# BT_1071 – N-acetyltransferase domain-containing protein in Bacteroides thetaiotaomicron

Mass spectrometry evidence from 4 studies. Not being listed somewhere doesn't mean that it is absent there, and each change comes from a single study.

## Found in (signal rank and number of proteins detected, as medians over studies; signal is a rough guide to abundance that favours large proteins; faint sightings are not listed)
- cultured cells (Bacteroides thetaiotaomicron with Agathobacter rectalis): no. 770 of 2000 (1 study)
- cultured cells: no. 810 of 2000 (3 studies, 770 to 940)

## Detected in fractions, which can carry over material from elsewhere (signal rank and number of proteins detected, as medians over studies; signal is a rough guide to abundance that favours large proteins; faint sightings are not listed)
- cultured cells, membranes: no. 660 of 3200 (1 study)

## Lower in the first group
- BT1221 (G6PDH) deletion vs wild type, in whole cells of Bacteroides thetaiotaomicron VPI-5482: 1.7× (n=6)